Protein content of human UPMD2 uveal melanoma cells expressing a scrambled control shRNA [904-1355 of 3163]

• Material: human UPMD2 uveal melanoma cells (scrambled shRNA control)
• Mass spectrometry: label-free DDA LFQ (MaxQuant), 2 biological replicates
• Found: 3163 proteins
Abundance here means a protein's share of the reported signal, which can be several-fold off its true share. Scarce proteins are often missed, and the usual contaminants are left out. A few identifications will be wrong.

gene,description,share (ppm),found in
PDHB,"Pyruvate dehydrogenase E1 component subunit beta, mitochondrial",140,2/2
PPA2,"Inorganic pyrophosphatase 2, mitochondrial",140,2/2
SNRPD2,Small nuclear ribonucleoprotein Sm D2,140,2/2
MAT2B,Methionine adenosyltransferase 2 subunit beta,140,2/2
APRT,Adenine phosphoribosyltransferase,140,2/2
SKIC2,Superkiller complex protein 2,140,2/2
PSMB7,Proteasome subunit beta type-7,130,2/2
WDR91,WD repeat-containing protein 91,130,2/2
GET3,ATPase GET3,130,2/2
NDUFA10,"NADH dehydrogenase [ubiquinone] 1 alpha subcomplex subunit 10, mitochondrial",130,2/2
EML2,Echinoderm microtubule-associated protein-like 2,130,2/2
ALDH4A1,"Delta-1-pyrroline-5-carboxylate dehydrogenase, mitochondrial",130,2/2
RBBP7,Histone-binding protein RBBP7,130,2/2
TUBA1A,Tubulin alpha-1A chain,130,2/2
HSPA4L,Heat shock 70 kDa protein 4L,130,2/2
SNX1,Sorting nexin-1,130,2/2
SPTBN2,"Spectrin beta chain, non-erythrocytic 2",130,2/2
GDI1,Rab GDP dissociation inhibitor alpha,130,2/2
TIMM44,Mitochondrial import inner membrane translocase subunit TIM44,130,2/2
SMC4,Structural maintenance of chromosomes protein 4,130,2/2
NAGLU,Alpha-N-acetylglucosaminidase,130,2/2
CLPX,"ATP-dependent clpX-like chaperone, mitochondrial",130,2/2
RPS17,Small ribosomal subunit protein eS17,130,2/2
EIF4G2,Eukaryotic translation initiation factor 4 gamma 2,130,2/2
DNPEP,Aspartyl aminopeptidase,130,2/2
CLIC4,Chloride intracellular channel protein 4,130,2/2
HSPG2,Basement membrane-specific heparan sulfate proteoglycan core protein,130,1/2
EIF3M,Eukaryotic translation initiation factor 3 subunit M,130,2/2
SSBP1,"Single-stranded DNA-binding protein, mitochondrial",130,2/2
MAGED2,Melanoma-associated antigen D2,130,2/2
GNAS,Guanine nucleotide-binding protein G(s) subunit alpha isoforms short,130,2/2
DLAT,"Dihydrolipoyllysine-residue acetyltransferase component of pyruvate dehydrogenase complex, mitochondrial",130,2/2
PTCD3,Small ribosomal subunit protein mS39,130,2/2
SMC2,Structural maintenance of chromosomes protein 2,130,2/2
SNRNP70,U1 small nuclear ribonucleoprotein 70 kDa,130,2/2
FDPS,Farnesyl pyrophosphate synthase,130,2/2
DPYSL4,Dihydropyrimidinase-related protein 4,130,2/2
H2BC21/H2BC11,Histone H2B type 2-E,130,2/2
TBRG4,FAST kinase domain-containing protein 4,130,2/2
NUDCD1,NudC domain-containing protein 1,130,2/2
EPS8,Epidermal growth factor receptor kinase substrate 8,130,2/2
FECH,"Ferrochelatase, mitochondrial",130,2/2
SMCHD1,Structural maintenance of chromosomes flexible hinge domain-containing protein 1,130,2/2
CTPS1,CTP synthase 1,130,2/2
CDC42BPB,Serine/threonine-protein kinase MRCK beta,130,2/2
PFKFB2,"6-phosphofructo-2-kinase/fructose-2,6-bisphosphatase 2",130,2/2
ATP6V0D1,V-type proton ATPase subunit d 1,130,2/2
PSMD8,26S proteasome non-ATPase regulatory subunit 8,130,2/2
BROX,BRO1 domain-containing protein BROX,130,2/2
STOM,Stomatin,130,2/2
RRM1,Ribonucleoside-diphosphate reductase large subunit,130,2/2
PPA1,Inorganic pyrophosphatase,130,2/2
SLC25A24,Mitochondrial adenyl nucleotide antiporter SLC25A24,130,2/2
MTREX,Exosome RNA helicase MTR4,130,2/2
MVP,Major vault protein,130,2/2
EDC4,Enhancer of mRNA-decapping protein 4,130,2/2
CBX3,Chromobox protein homolog 3,130,2/2
WDFY1,WD repeat and FYVE domain-containing protein 1,130,2/2
MCM6,DNA replication licensing factor MCM6,120,2/2
TBL2,Transducin beta-like protein 2,120,2/2
DBI,Acyl-CoA-binding protein,120,2/2
ADSS2,Adenylosuccinate synthetase isozyme 2,120,2/2
ATP5MG,"ATP synthase F(0) complex subunit g, mitochondrial",120,2/2
TBC1D4,TBC1 domain family member 4,120,2/2
AP1M1,AP-1 complex subunit mu-1,120,2/2
GOLGB1,Golgin subfamily B member 1,120,2/2
RAC1,Ras-related C3 botulinum toxin substrate 1,120,2/2
HIP1R,Huntingtin-interacting protein 1-related protein,120,2/2
ALCAM,CD166 antigen,120,2/2
AKR1A1,Aldo-keto reductase family 1 member A1,120,2/2
COLGALT1,Procollagen galactosyltransferase 1,120,2/2
HIBCH,"3-hydroxyisobutyryl-CoA hydrolase, mitochondrial",120,2/2
MYO9B,Unconventional myosin-IXb,120,2/2
DDX19A,ATP-dependent RNA helicase DDX19A,120,2/2
SEC24C,Protein transport protein Sec24C,120,2/2
CPT2,"Carnitine O-palmitoyltransferase 2, mitochondrial",120,2/2
MCM2,DNA replication licensing factor MCM2,120,2/2
ACACA,Acetyl-CoA carboxylase 1,120,2/2
MCM5,DNA replication licensing factor MCM5,120,2/2
NCLN,BOS complex subunit NCLN,120,2/2
SEPTIN8,Septin-8,120,2/2
RPA1,Replication protein A 70 kDa DNA-binding subunit,120,2/2
DYNC1LI1,Cytoplasmic dynein 1 light intermediate chain 1,120,2/2
ACO1,Cytoplasmic aconitate hydratase,120,2/2
EEF1A2,Elongation factor 1-alpha 2,120,2/2
NIPSNAP1,Protein NipSnap homolog 1,120,2/2
CCAR1,Cell division cycle and apoptosis regulator protein 1,120,2/2
MOV10,Helicase MOV-10,120,2/2
SCAMP3,Secretory carrier-associated membrane protein 3,120,2/2
MDN1,Midasin,120,2/2
POLR1A,DNA-directed RNA polymerase I subunit RPA1,120,2/2
CLTA,Clathrin light chain A,120,2/2
NIT2,Omega-amidase NIT2,120,2/2
GPS1,COP9 signalosome complex subunit 1,120,2/2
LGALS1,Galectin-1,120,2/2
UBE2O,(E3-independent) E2 ubiquitin-conjugating enzyme,110,2/2
PREP,Prolyl endopeptidase,110,2/2
STAT6,Signal transducer and activator of transcription 6,110,2/2
HIBADH,"3-hydroxyisobutyrate dehydrogenase, mitochondrial",110,2/2
ALDH5A1,"Succinate-semialdehyde dehydrogenase, mitochondrial",110,2/2
ERO1A,ERO1-like protein alpha,110,2/2
TWF1,Twinfilin-1,110,2/2
DNAJC11,DnaJ homolog subfamily C member 11,110,2/2
PLXNC1,Plexin-C1,110,2/2
DDX42,ATP-dependent RNA helicase DDX42,110,2/2
G3BP2,Ras GTPase-activating protein-binding protein 2,110,2/2
CHCHD3,MICOS complex subunit MIC19,110,2/2
POLR2A,DNA-directed RNA polymerase II subunit RPB1,110,2/2
CALM3/CALM2/CALM1,Calmodulin-3,110,2/2
ASPH,Aspartyl/asparaginyl beta-hydroxylase,110,2/2
PELP1,"Proline-, glutamic acid- and leucine-rich protein 1",110,2/2
GIT1,ARF GTPase-activating protein GIT1,110,2/2
TCEA1,Transcription elongation factor A protein 1,110,2/2
VAPA,Vesicle-associated membrane protein-associated protein A,110,2/2
EHD1,EH domain-containing protein 1,110,2/2
PGAM5,"Serine/threonine-protein phosphatase PGAM5, mitochondrial",110,2/2
COX5B,"Cytochrome c oxidase subunit 5B, mitochondrial",110,2/2
RAB6A,Ras-related protein Rab-6A,110,2/2
PRPF6,Pre-mRNA-processing factor 6,110,2/2
B4DLN1,Mitochondrial dicarboxylate carrier,110,2/2
IDH3B,"Isocitrate dehydrogenase [NAD] subunit beta, mitochondrial",110,2/2
SEC22B,Vesicle-trafficking protein SEC22b,110,2/2
TUBB6,Tubulin beta-6 chain,110,2/2
SUPT6H,Transcription elongation factor SPT6,110,2/2
SNRPA,U1 small nuclear ribonucleoprotein A,110,2/2
SPR,Sepiapterin reductase,110,2/2
CPSF6,Cleavage and polyadenylation specificity factor subunit 6,110,2/2
CTSZ,Cathepsin Z,110,2/2
PRKAR2A,cAMP-dependent protein kinase type II-alpha regulatory subunit,110,2/2
DNAJC7,DnaJ homolog subfamily C member 7,110,2/2
NAXE,NAD(P)H-hydrate epimerase,110,2/2
AHSA1,Activator of 90 kDa heat shock protein ATPase homolog 1,110,2/2
ATP5PD,"ATP synthase peripheral stalk subunit d, mitochondrial",110,2/2
PSME1,Proteasome activator complex subunit 1,110,2/2
TWF2,Twinfilin-2,110,2/2
SLC25A1,"Tricarboxylate transport protein, mitochondrial",110,2/2
NSFL1C,NSFL1 cofactor p47,110,2/2
UCHL5,Ubiquitin carboxyl-terminal hydrolase isozyme L5,110,2/2
NDUFA9,"NADH dehydrogenase [ubiquinone] 1 alpha subcomplex subunit 9, mitochondrial",110,2/2
TMED9,Transmembrane emp24 domain-containing protein 9,110,2/2
CAPZA2,F-actin-capping protein subunit alpha-2,110,2/2
SBDS,Ribosome maturation protein SBDS,110,2/2
CARM1,Histone-arginine methyltransferase CARM1,110,2/2
NUP160,Nuclear pore complex protein Nup160,110,2/2
OSBPL1A,Oxysterol-binding protein-related protein 1,110,2/2
AP1B1,AP-1 complex subunit beta-1,110,2/2
COPS4,COP9 signalosome complex subunit 4,100,2/2
COPS2,COP9 signalosome complex subunit 2,100,2/2
DDX24,ATP-dependent RNA helicase DDX24,100,2/2
XRN2,5'-3' exoribonuclease 2,100,2/2
ATP6V1H,V-type proton ATPase subunit H,100,2/2
TJP2,Tight junction protein 2,100,2/2
HCFC1,Host cell factor 1,100,2/2
PSMD14,26S proteasome non-ATPase regulatory subunit 14,100,2/2
BAG6,Large proline-rich protein BAG6,100,2/2
FEN1,Flap endonuclease 1,100,2/2
RAP1GDS1,Rap1 GTPase-GDP dissociation stimulator 1,100,2/2
P3H1,Prolyl 3-hydroxylase 1,100,2/2
DSTN,Destrin,100,2/2
SRM,Spermidine synthase,100,2/2
AK1,Adenylate kinase isoenzyme 1,100,2/2
WASHC5,WASH complex subunit 5,100,2/2
OSBP,Oxysterol-binding protein 1,100,2/2
RABEP1,Rab GTPase-binding effector protein 1,100,2/2
PTPN23,Tyrosine-protein phosphatase non-receptor type 23,100,2/2
BUB3,Mitotic checkpoint protein BUB3,100,2/2
TSNAX,Translin-associated protein X,100,2/2
GALK1,Galactokinase,100,2/2
RPL23,Large ribosomal subunit protein uL14,100,2/2
TNKS1BP1,182 kDa tankyrase-1-binding protein,100,2/2
ALDH16A1,Aldehyde dehydrogenase family 16 member A1,100,2/2
RPS10,,99,2/2
MLEC,Malectin,99,2/2
PRPF4,U4/U6 small nuclear ribonucleoprotein Prp4,98,2/2
NAA25,"N-alpha-acetyltransferase 25, NatB auxiliary subunit",98,2/2
LUC7L3,Luc7-like protein 3,98,2/2
EIF2A,Eukaryotic translation initiation factor 2A,98,2/2
SEC61A1,Protein transport protein Sec61 subunit alpha isoform 1,97,2/2
SRP54,Signal recognition particle subunit SRP54,97,2/2
DEK,Protein DEK,97,2/2
TMEM33,Transmembrane protein 33,97,2/2
SDHB,"Succinate dehydrogenase [ubiquinone] iron-sulfur subunit, mitochondrial",97,2/2
PDXK,Pyridoxal kinase,97,2/2
DNAJA2,DnaJ homolog subfamily A member 2,97,2/2
DHX30,ATP-dependent RNA helicase DHX30,96,2/2
RPS23,Small ribosomal subunit protein uS12,96,2/2
IVD,"Isovaleryl-CoA dehydrogenase, mitochondrial",96,2/2
SH3PXD2B,SH3 and PX domain-containing protein 2B,96,2/2
NCBP1,Nuclear cap-binding protein subunit 1,95,2/2
CTBP1,C-terminal-binding protein 1,95,2/2
SEC63,Translocation protein SEC63 homolog,95,2/2
DTYMK,Thymidylate kinase,95,2/2
DNAJB1,DnaJ homolog subfamily B member 1,95,2/2
PRPS2,Ribose-phosphate pyrophosphokinase 2,95,2/2
TPD52,Tumor protein D52,95,2/2
NUDT5,ADP-sugar pyrophosphatase,94,2/2
AP2M1,AP-2 complex subunit mu,94,2/2
SEC23IP,SEC23-interacting protein,94,2/2
KPNA2,Importin subunit alpha-1,94,2/2
VAC14,Protein VAC14 homolog,94,2/2
TARS2,"Threonine--tRNA ligase, mitochondrial",94,2/2
NUP133,Nuclear pore complex protein Nup133,93,2/2
HMGB2,High mobility group protein B2,93,2/2
LASP1,LIM and SH3 domain protein 1,93,2/2
ERLIN2,Erlin-2,93,2/2
DIABLO,Diablo IAP-binding mitochondrial protein,93,2/2
CAPNS1,Calpain small subunit 1,93,2/2
GBA1,Lysosomal acid glucosylceramidase,93,2/2
SMU1,WD40 repeat-containing protein SMU1,92,2/2
SUPT5H,Transcription elongation factor SPT5,92,2/2
PTPN11,Tyrosine-protein phosphatase non-receptor type 11,92,2/2
RPL23A,Large ribosomal subunit protein uL23,92,2/2
EPS15L1,Epidermal growth factor receptor substrate 15-like 1,92,2/2
MYO6,Unconventional myosin-VI,91,2/2
H1-2,Histone H1.2,91,2/2
RHOT2,Mitochondrial Rho GTPase 2,91,2/2
PSME2,Proteasome activator complex subunit 2,91,2/2
CNPY2,Protein canopy homolog 2,91,2/2
KCNAB2,Voltage-gated potassium channel subunit beta-2,91,2/2
NAPA,Alpha-soluble NSF attachment protein,91,2/2
CYCS,Cytochrome c,91,2/2
CPNE1,Copine-1,91,2/2
UQCRFS1/UQCRFS1P1,"Cytochrome b-c1 complex subunit Rieske, mitochondrial",91,2/2
CA14,Carbonic anhydrase 14,90,2/2
TRIP6,Thyroid receptor-interacting protein 6,90,2/2
TMEM109,Voltage-gated monoatomic cation channel TMEM109,90,2/2
NUDT21,Cleavage and polyadenylation specificity factor subunit 5,90,2/2
MAP1S,Microtubule-associated protein 1S,90,2/2
CD81,CD81 antigen,90,2/2
NHLRC2,NHL repeat-containing protein 2,89,2/2
RTN4,Reticulon-4,89,2/2
HGS,Hepatocyte growth factor-regulated tyrosine kinase substrate,89,2/2
GAPVD1,GTPase-activating protein and VPS9 domain-containing protein 1,89,2/2
SNX5,Sorting nexin-5,89,2/2
RPS25,Small ribosomal subunit protein eS25,89,2/2
NQO2,Ribosyldihydronicotinamide dehydrogenase [quinone],89,2/2
HM13,Signal peptide peptidase,89,2/2
ARRB1,Beta-arrestin-1,88,2/2
CPOX,"Oxygen-dependent coproporphyrinogen-III oxidase, mitochondrial",88,2/2
MMS19,MMS19 nucleotide excision repair protein homolog,88,2/2
DDT,D-dopachrome decarboxylase,88,2/2
ANP32E,Acidic leucine-rich nuclear phosphoprotein 32 family member E,88,2/2
RBM14,RNA-binding protein 14,88,2/2
BTF3,Transcription factor BTF3,88,2/2
SULT1A1/SULT1A2,Sulfotransferase 1A1,87,2/2
RBM12,RNA-binding protein 12,87,2/2
LMAN2,Vesicular integral-membrane protein VIP36,87,2/2
GNA13,Guanine nucleotide-binding protein subunit alpha-13,87,2/2
CPSF2,Cleavage and polyadenylation specificity factor subunit 2,87,2/2
DDX23,Probable ATP-dependent RNA helicase DDX23,87,2/2
SCFD1,Sec1 family domain-containing protein 1,87,2/2
RRP12,RRP12-like protein,87,2/2
ATP6V1E1,V-type proton ATPase subunit E 1,86,2/2
SLC25A4,ADP/ATP translocase 1,86,2/2
SNRPD3,Small nuclear ribonucleoprotein Sm D3,86,2/2
METTL13,eEF1A lysine and N-terminal methyltransferase,86,2/2
P4HA1,Prolyl 4-hydroxylase subunit alpha-1,86,2/2
TIGAR,"Fructose-2,6-bisphosphatase TIGAR",86,2/2
CAST,Calpastatin,86,2/2
ITGAV,Integrin alpha-V,86,2/2
THUMPD1,THUMP domain-containing protein 1,86,2/2
CHORDC1,Cysteine and histidine-rich domain-containing protein 1,85,2/2
PTK2,Focal adhesion kinase 1,85,2/2
HP1BP3,Heterochromatin protein 1-binding protein 3,85,2/2
BAG2,BAG family molecular chaperone regulator 2,85,2/2
LIMA1,LIM domain and actin-binding protein 1,85,2/2
RAB32,Ras-related protein Rab-32,84,2/2
CNBP,CCHC-type zinc finger nucleic acid binding protein,84,2/2
UGDH,UDP-glucose 6-dehydrogenase,84,2/2
MGST3,"Glutathione S-transferase 3, mitochondrial",84,2/2
STXBP1,Syntaxin-binding protein 1,84,2/2
SEC23B,Protein transport protein Sec23B,84,2/2
TAOK3,Serine/threonine-protein kinase TAO3,84,2/2
ATL3,Atlastin-3,84,2/2
STUB1,E3 ubiquitin-protein ligase CHIP,84,2/2
RPS28,Small ribosomal subunit protein eS28,84,2/2
PDCD11,Protein RRP5 homolog,84,2/2
CMPK1,UMP-CMP kinase,83,2/2
SF3A2,Splicing factor 3A subunit 2,83,2/2
DAZAP1,DAZ-associated protein 1,83,2/2
BCS1L,Mitochondrial chaperone BCS1,83,2/2
LANCL1,Glutathione S-transferase LANCL1,83,2/2
NDUFA5,NADH dehydrogenase [ubiquinone] 1 alpha subcomplex subunit 5,83,2/2
SURF4,Surfeit locus protein 4,83,2/2
ZC3HAV1,Zinc finger CCCH-type antiviral protein 1,82,2/2
PPM1F,Protein phosphatase 1F,82,2/2
PIGS,GPI-anchor transamidase component PIGS,82,2/2
COPE,Coatomer subunit epsilon,82,2/2
RPL35,Large ribosomal subunit protein uL29,82,2/2
SMARCC2,SWI/SNF complex subunit SMARCC2,82,2/2
GFM1,"Elongation factor G, mitochondrial",82,2/2
PPM1G,Protein phosphatase 1G,82,2/2
PPP2R5D,Serine/threonine-protein phosphatase 2A 56 kDa regulatory subunit delta isoform,82,2/2
SLC25A12,"Electrogenic aspartate/glutamate antiporter SLC25A12, mitochondrial",82,2/2
ELP1,Elongator complex protein 1,81,2/2
DPP7,Dipeptidyl peptidase 2,81,2/2
PAFAH1B3,Platelet-activating factor acetylhydrolase IB subunit alpha1,81,2/2
PDPR,"Pyruvate dehydrogenase phosphatase regulatory subunit, mitochondrial",81,2/2
GLB1,Beta-galactosidase,81,2/2
PLXNB2,Plexin-B2,80,2/2
SIRPA/SIRPB1,Tyrosine-protein phosphatase non-receptor type substrate 1,80,2/2
PRXL2A,Peroxiredoxin-like 2A,80,2/2
AFDN,Afadin,80,2/2
CLCN7,H(+)/Cl(-) exchange transporter 7,80,2/2
KIF1A,Kinesin-like protein KIF1A,79,2/2
CPT1A,"Carnitine O-palmitoyltransferase 1, liver isoform",79,2/2
VASP,Vasodilator-stimulated phosphoprotein,79,2/2
TPM2,Tropomyosin beta chain,79,2/2
KIF21A,Kinesin-like protein KIF21A,79,2/2
DYNLL1,"Dynein light chain 1, cytoplasmic",79,2/2
RPL31,Large ribosomal subunit protein eL31,79,1/2
MARCKS,Myristoylated alanine-rich C-kinase substrate,79,2/2
MYG1,MYG1 exonuclease,78,2/2
FXR1,RNA-binding protein FXR1,78,2/2
GATD3,Glutamine amidotransferase class 1 domain containing 3,78,2/2
NUP88,Nuclear pore complex protein Nup88,78,2/2
HDHD5,Haloacid dehalogenase-like hydrolase domain-containing 5,78,2/2
EIF3J,Eukaryotic translation initiation factor 3 subunit J,78,2/2
LAMP2,Lysosome-associated membrane glycoprotein 2,78,2/2
DYNC1LI2,Cytoplasmic dynein 1 light intermediate chain 2,78,2/2
TP53BP1,TP53-binding protein 1,77,2/2
PRKAA1,5'-AMP-activated protein kinase catalytic subunit alpha-1,77,2/2
SLFN5,Schlafen family member 5,77,2/2
SNX27,Sorting nexin-27,77,2/2
STT3A,Dolichyl-diphosphooligosaccharide--protein glycosyltransferase subunit STT3A,77,2/2
PGRMC2,Membrane-associated progesterone receptor component 2,76,2/2
MSH2,DNA mismatch repair protein Msh2,76,2/2
PDE12,"2',5'-phosphodiesterase 12",76,2/2
ELAC2,Zinc phosphodiesterase ELAC protein 2,76,2/2
PML,Protein PML,76,2/2
PRP4K,Serine/threonine-protein kinase PRP4 homolog,76,2/2
NEK9,Serine/threonine-protein kinase Nek9,76,2/2
ENTPD1,Ectonucleoside triphosphate diphosphohydrolase 1,76,2/2
DIS3L2,DIS3-like exonuclease 2,75,2/2
NRDC,Nardilysin,75,2/2
KHDRBS1,"KH domain-containing, RNA-binding, signal transduction-associated protein 1",75,2/2
WDR11,WD repeat-containing protein 11,75,2/2
PPIF,"Peptidyl-prolyl cis-trans isomerase F, mitochondrial",75,2/2
VPS4B,Vacuolar protein sorting-associated protein 4B,75,2/2
CLASP1,CLIP-associating protein 1,75,2/2
ACTL6A,Actin-like protein 6A,75,2/2
M0QYT0,RRM domain-containing protein,75,2/2
CPD,Carboxypeptidase D,74,2/2
TMED7,Transmembrane emp24 domain-containing protein 7,74,2/2
SNRPN/SNRPB,Small nuclear ribonucleoprotein-associated protein N,74,2/2
NAE1,NEDD8-activating enzyme E1 regulatory subunit,74,2/2
PLD3,5'-3' exonuclease PLD3,74,2/2
SNRPD1,Small nuclear ribonucleoprotein Sm D1,74,2/2
ALDH6A1,"Methylmalonate-semialdehyde/malonate-semialdehyde dehydrogenase [acylating], mitochondrial",74,2/2
RTRAF,"RNA transcription, translation and transport factor protein",74,2/2
TIAL1,Nucleolysin TIAR,74,2/2
RAB2A,Ras-related protein Rab-2A,74,2/2
ARAP1,"Arf-GAP with Rho-GAP domain, ANK repeat and PH domain-containing protein 1",73,2/2
GIGYF2,GRB10-interacting GYF protein 2,73,2/2
GSTK1,Glutathione S-transferase kappa 1,73,2/2
UFD1,Ubiquitin recognition factor in ER-associated degradation protein 1,73,2/2
GGCT,Gamma-glutamylcyclotransferase,73,2/2
BCL2L13,Bcl-2-like protein 13,73,2/2
BAX,Apoptosis regulator BAX,73,2/2
CDC5L,Cell division cycle 5-like protein,73,2/2
PI4K2A,Phosphatidylinositol 4-kinase type 2-alpha,73,2/2
PPP1CB,Serine/threonine-protein phosphatase PP1-beta catalytic subunit,73,2/2
CFL2,Cofilin-2,73,2/2
CUL1,Cullin-1,72,2/2
CLINT1,Clathrin interactor 1,72,2/2
NIPSNAP2,Protein NipSnap homolog 2,72,2/2
SUGT1,Protein SGT1 homolog,72,2/2
EEF1E1,Eukaryotic translation elongation factor 1 epsilon-1,72,2/2
RMDN1,Regulator of microtubule dynamics protein 1,72,2/2
CSRP1,Cysteine and glycine-rich protein 1,72,2/2
NPC1,NPC intracellular cholesterol transporter 1,72,2/2
PDCD6,Programmed cell death protein 6,72,2/2
RDH11,Retinol dehydrogenase 11,72,2/2
AP3M1,AP-3 complex subunit mu-1,72,2/2
ABHD14B,Putative protein-lysine deacylase ABHD14B,71,2/2
HGH1,Protein HGH1 homolog,71,2/2
CSNK2A2,Casein kinase II subunit alpha',71,2/2
AGPS,"Alkyldihydroxyacetonephosphate synthase, peroxisomal",71,2/2
TXLNA,Alpha-taxilin,71,2/2
PSME3,Proteasome activator complex subunit 3,70,2/2
CSNK2B,Casein kinase II subunit beta,70,2/2
COPG2,Coatomer subunit gamma-2,70,2/2
GOLGA2,Golgin subfamily A member 2,70,2/2
UTRN,Utrophin,70,2/2
CAMK2D,Calcium/calmodulin-dependent protein kinase type II subunit delta,70,2/2
ERH,Enhancer of rudimentary homolog,70,2/2
COPS3,COP9 signalosome complex subunit 3,70,2/2
DNAJC8,DnaJ homolog subfamily C member 8,70,2/2
TANC1,Protein TANC1,69,2/2
SSR4,Translocon-associated protein subunit delta,69,2/2
STXBP2,Syntaxin-binding protein 2,69,2/2
POLR1C,DNA-directed RNA polymerases I and III subunit RPAC1,69,2/2
DUSP3,Dual specificity protein phosphatase 3,69,2/2
SRSF5,Serine/arginine-rich splicing factor 5,69,2/2
COASY,Bifunctional coenzyme A synthase,69,2/2
UROD,Uroporphyrinogen decarboxylase,69,2/2
NRBP1,Nuclear receptor-binding protein,69,2/2
RPL35A,Large ribosomal subunit protein eL33,69,2/2
ILKAP,Integrin-linked kinase-associated serine/threonine phosphatase 2C,69,2/2
VPS16,Vacuolar protein sorting-associated protein 16 homolog,68,2/2
ANK2,Ankyrin 2,68,2/2
ABCB10,"ATP-binding cassette sub-family B member 10, mitochondrial",68,2/2
MAN2B1,Lysosomal alpha-mannosidase,68,2/2
CLPB,Mitochondrial disaggregase,68,2/2
MYDGF,Myeloid-derived growth factor,68,2/2
UBQLN1,Ubiquilin-1,68,2/2
SYMPK,Symplekin,68,2/2
ARMC9,LisH domain-containing protein ARMC9,68,2/2
HEATR1,HEAT repeat-containing protein 1,68,2/2
DRG1,Developmentally-regulated GTP-binding protein 1,67,2/2
ANKHD1,Ankyrin repeat and KH domain-containing protein 1,67,2/2
SRPRB,Signal recognition particle receptor subunit beta,67,2/2
EXOC5,Exocyst complex component 5,67,2/2
CCDC47,PAT complex subunit CCDC47,67,2/2
LRPAP1,Alpha-2-macroglobulin receptor-associated protein,67,2/2
MARCKSL1,MARCKS-related protein,67,2/2
MRPL37,Large ribosomal subunit protein mL37,67,2/2
PRPS1,Ribose-phosphate pyrophosphokinase 1,67,2/2
TRA2B,Transformer-2 protein homolog beta,67,2/2
TNS3,Tensin-3,67,2/2
ICAM1,Intercellular adhesion molecule 1,66,2/2
RELCH,RAB11-binding protein RELCH,66,2/2
GOLGA3,Golgin subfamily A member 3,66,2/2
MAPK14,Mitogen-activated protein kinase 14,66,2/2
MFN2,Mitofusin-2,66,2/2
RPLP1,Large ribosomal subunit protein P1,66,1/2
GRWD1,Glutamate-rich WD repeat-containing protein 1,66,2/2
ATP6V1G1,V-type proton ATPase subunit G 1,66,2/2
ANKS1A,Ankyrin repeat and SAM domain-containing protein 1A,66,2/2
NDUFA8,NADH dehydrogenase [ubiquinone] 1 alpha subcomplex subunit 8,66,2/2
DNAJB4,DnaJ homolog subfamily B member 4,66,2/2
CPPED1,Serine/threonine-protein phosphatase CPPED1,66,2/2
PRKACA,cAMP-dependent protein kinase catalytic subunit alpha,66,2/2
CAPRIN1,Caprin-1,66,2/2
SPTLC1,Serine palmitoyltransferase 1,66,2/2
NASP,Nuclear autoantigenic sperm protein,66,2/2
NIBAN2,Protein Niban 2,66,2/2
UMPS,Uridine 5'-monophosphate synthase,65,2/2
UBA3,NEDD8-activating enzyme E1 catalytic subunit,65,2/2
ARL8B,ADP-ribosylation factor-like protein 8B,65,2/2
PITPNB,Phosphatidylinositol transfer protein beta isoform,65,2/2
SGTA,Small glutamine-rich tetratricopeptide repeat-containing protein alpha,65,2/2
NHERF1,Na(+)/H(+) exchange regulatory cofactor NHE-RF1,65,2/2
RCC1,Regulator of chromosome condensation,65,2/2
CUL4B,Cullin-4B,65,2/2
HDAC1,Histone deacetylase 1,65,2/2
AGO2,Protein argonaute-2,65,2/2
UBAP2L,Ubiquitin-associated protein 2-like,65,2/2
AIP,AH receptor-interacting protein,65,2/2
FUS,RNA-binding protein FUS,64,2/2
ATP2B1,Plasma membrane calcium-transporting ATPase 1,64,2/2
MTPN,Myotrophin,64,2/2